imp2 (Septation protein imp2) in Schizosaccharomyces pombe

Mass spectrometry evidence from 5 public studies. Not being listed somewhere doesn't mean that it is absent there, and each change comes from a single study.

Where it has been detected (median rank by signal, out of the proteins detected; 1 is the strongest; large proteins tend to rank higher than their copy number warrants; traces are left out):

cultured cells | rank 1200 of 2400 (3 studies, 850 to 1200)

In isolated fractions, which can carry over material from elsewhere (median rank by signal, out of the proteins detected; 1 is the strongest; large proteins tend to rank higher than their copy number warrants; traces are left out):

cultured cells, culture medium | rank 770 of 2800 (1 study)

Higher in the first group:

thiamine (3 h, slp1 repression) vs no thiamine (3 h) — fission yeast p41-nmt1:slp1 cells grown in EMM — 2.3-fold (n=4)
thiamine (4 h, slp1 repression) vs 0 h — fission yeast p41-nmt1:slp1 cells grown in EMM — 2.7-fold (n=4)
thiamine (5 h, slp1 repression) vs 0 h — fission yeast p41-nmt1:slp1 cells grown in EMM — 2.7-fold (n=4)
thiamine (6 h, slp1 repression) vs 0 h — fission yeast p41-nmt1:slp1 cells grown in EMM — 2.7-fold (n=4)
phosphate-free medium for 8 h vs before starvation — Schizosaccharomyces pombe whole-cell lysates — 1.3-fold
phosphate starvation for 12 h vs phosphate-replete medium — culture medium of Schizosaccharomyces pombe cells grown in defined synthetic medium for 12 h — 2.5-fold (n=3)